**LPU83_3058 Aldehyde dehydrogenase (NAD+), Rhizobium favelukesii [W6RCX1]**

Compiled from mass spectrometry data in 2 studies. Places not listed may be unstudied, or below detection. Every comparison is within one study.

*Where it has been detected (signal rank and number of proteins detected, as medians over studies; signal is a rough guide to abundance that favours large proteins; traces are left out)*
cultured cells	rank 920 of 3300 (1 study)

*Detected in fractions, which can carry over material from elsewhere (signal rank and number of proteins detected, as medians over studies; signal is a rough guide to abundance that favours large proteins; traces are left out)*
cultured cells, cytosol	rank 180 of 1800 (1 study)
cultured cells, membranes	rank 250 of 2800 (1 study)